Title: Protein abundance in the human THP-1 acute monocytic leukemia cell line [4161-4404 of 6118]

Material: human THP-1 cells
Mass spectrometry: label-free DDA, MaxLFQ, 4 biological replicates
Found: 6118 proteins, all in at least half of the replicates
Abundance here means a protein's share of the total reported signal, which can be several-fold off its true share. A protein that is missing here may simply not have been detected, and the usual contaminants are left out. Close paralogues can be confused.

rank	symbol	share (ppm)
4161	PRKACA	13
4162	RFX1	13
4163	ARFIP2	13
4164	ATP2C1	13
4165	FBP1	13
4166	SMARCAL1	13
4167	PTEN	13
4168	MRPL22	13
4169	HECTD3	13
4170	QTRT1	13
4171	TUT7	13
4172	CPNE3	13
4173	MIF4GD	13
4174	PIP4K2B	13
4175	GSK3A	13
4176	LYRM7	13
4177	ACOT11	13
4178	DNAJC21	13
4179	NRAS	13
4180	CDK8	13
4181	CKS2	13
4182	XYLB	13
4183	NME6	13
4184	TMEM209	13
4185	GSTT1	13
4186	MED17	13
4187	PSMC3IP	13
4188	APIP	13
4189	HDDC3	13
4190	KATNA1	13
4191	CUSTOS	13
4192	PPFIBP1	13
4193	PTPRF	13
4194	HSPA13	13
4195	MRPL54	13
4196	CXorf38	13
4197	TTI2	13
4198	RAB9A	13
4199	ORMDL1	13
4200	USE1	13
4201	TUBGCP4	13
4202	CLSPN	13
4203	PCBD2	13
4204	ABHD11	13
4205	PAXIP1	13
4206	CREB1/CREM	13
4207	PINX1	13
4208	MAN2B2	13
4209	SMG9	13
4210	YIPF5	13
4211	HTATIP2	13
4212	FASTKD1	13
4213	PCIF1	13
4214	FNBP4	13
4215	TSPAN3	13
4216	MT-ND4	13
4217	IFITM3	13
4218	GUK1	13
4219	NDRG2	13
4220	LRCH1	13
4221	EEF2K	13
4222	ZNF460	13
4223	GXYLT1	13
4224	MTMR14	13
4225	WDR37	13
4226	PMF1	13
4227	KCMF1	13
4228	DDA1	13
4229	GEMIN2	13
4230	KDM5B	13
4231	GOLGA8R	13
4232	MED29	13
4233	SEPHS2	13
4234	HAUS7	13
4235	INIP	13
4236	GMEB1	12
4237	LAMTOR2	12
4238	RALGAPB	12
4239	GALC	12
4240	ERGIC1	12
4241	SNX18	12
4242	ATP6AP1	12
4243	INO80	12
4244	NADK	12
4245	SCML2	12
4246	G6PC3	12
4247	TSC2	12
4248	PIK3C2A	12
4249	SHPK	12
4250	NFRKB	12
4251	EML2	12
4252	NEU1	12
4253	ACBD6	12
4254	MCRIP1	12
4255	CMC1	12
4256	PPP1R3G	12
4257	DMXL2	12
4258	TUBA8	12
4259	AP1S1	12
4260	SORL1	12
4261	IAH1	12
4262	COX15	12
4263	PARP14	12
4264	EI24	12
4265	EDEM1	12
4266	FUNDC2	12
4267	DGKA	12
4268	RCOR3	12
4269	AFTPH	12
4270	IGFBP7	12
4271	DST	12
4272	CEBPG	12
4273	HAUS1	12
4274	MYL9	12
4275	NMNAT1	12
4276	STAT5B	12
4277	LSM1	12
4278	SEPTIN8	12
4279	MTRR	12
4280	NT5C3A	12
4281	UBE2B	12
4282	DPYD	12
4283	IMPACT	12
4284	C8orf82	12
4285	TUT1	12
4286	HERC1	12
4287	LRIF1	12
4288	BORCS7	12
4289	RNF181	12
4290	THG1L	12
4291	TBC1D2B	12
4292	CRELD1	12
4293	DPP8	12
4294	SYVN1	12
4295	ETNK1	12
4296	NKTR	12
4297	MTNAP1	12
4298	PDPK1/PDPK2P	12
4299	WIPI2	12
4300	SLX9	12
4301	ATRX	12
4302	ZC3H7B	12
4303	RBM15B	12
4304	RMND1	12
4305	ATF6B	12
4306	SLC4A2	12
4307	TREX1	12
4308	LMF2	12
4309	GCFC2	12
4310	KLC4	12
4311	GALT	12
4312	ZMIZ1	12
4313	SAMD9	12
4314	ZNHIT6	12
4315	CIB1	12
4316	POLR2M	12
4317	TLE4	12
4318	VLDLR	12
4319	MT-ND5	12
4320	EEF1A2	12
4321	OPA3	12
4322	PLSCR1	12
4323	PPP1R21	12
4324	DLGAP4	12
4325	ITPR3	12
4326	POMP	12
4327	SLC30A1	12
4328	IPCEF1	12
4329	PAK1	12
4330	DHRS4	12
4331	XPC	12
4332	MED24	12
4333	GOLM2	12
4334	MMS22L	12
4335	SHKBP1	12
4336	S100P	12
4337	PRPF18	12
4338	ASAP1	12
4339	DHCR7	12
4340	TRIM22	12
4341	CHCHD5	12
4342	FIBP	12
4343	PPP3CB	12
4344	AVEN	12
4345	DOCK7	12
4346	SLC38A1	12
4347	MGA	12
4348	ADGRL2	12
4349	PLOD2	12
4350	ZBTB8OS	12
4351	ZNF687	12
4352	CRYZL1	12
4353	VMA21	12
4354	FYCO1	12
4355	NRM	12
4356	F5GX68	12
4357	BDH2	11
4358	POLR2L	11
4359	PDLIM2	11
4360	TRIM59	11
4361	RGPD3	11
4362	AFG2B	11
4363	QPCTL	11
4364	ITGB7	11
4365	ELOVL5	11
4366	RAD51AP1	11
4367	ARAF	11
4368	HTRA2	11
4369	EMP3	11
4370	PC	11
4371	ZNF318	11
4372	NFYB	11
4373	NAA16	11
4374	FAM98A	11
4375	POGK	11
4376	DDX11	11
4377	TESC	11
4378	HAUS4	11
4379	ZNF629	11
4380	VMP1	11
4381	DNM1	11
4382	EGFL7	11
4383	AGAP2	11
4384	MARCHF5	11
4385	TMED1	11
4386	CDC34	11
4387	COMMD1	11
4388	PMS2	11
4389	TAF9	11
4390	GPATCH11	11
4391	MIOS	11
4392	WDR83	11
4393	TJAP1	11
4394	WDFY2	11
4395	ACOT13	11
4396	RRP36	11
4397	DSN1	11
4398	MED4	11
4399	REEP4	11
4400	COX8A	11
4401	MRGBP	11
4402	C2orf49	11
4403	NXN	11
4404	CLK3	11